# GALK1 – Galactokinase 1 in Gallus gallus

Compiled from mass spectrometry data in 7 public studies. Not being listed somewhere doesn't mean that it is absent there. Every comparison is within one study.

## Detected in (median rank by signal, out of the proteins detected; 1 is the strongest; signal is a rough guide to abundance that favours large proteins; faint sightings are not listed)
liver [no. 940 of 5300 (1 study)]
brain [no. 2100 of 6300 (1 study)]
midbrain [no. 2300 of 5800 (1 study)]
bursa of Fabricius (Gallus gallus with Reticuloendotheliosis virus) [no. 2400 of 5600 (1 study)]
chondrogenic micromass culture [no. 2900 of 5900 (1 study)]

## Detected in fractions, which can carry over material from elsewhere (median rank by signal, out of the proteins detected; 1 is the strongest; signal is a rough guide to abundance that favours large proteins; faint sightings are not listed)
DT40 cells, chromatin [no. 690 of 4200 (1 study)]

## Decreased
chondrogenic micromass cultures from chicken embryonic limb bud chondroprogenitor cells; day 6 vs day 1 of chondrogenic culture: 1.7× (n=3)

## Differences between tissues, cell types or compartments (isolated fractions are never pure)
Gallus gallus embryo cells; migrasomes (collagen) vs cell body: 1.5× lower (n=3)
Gallus gallus embryo cells; migrasomes (trypsin) vs cell body: 1.8× lower (n=2)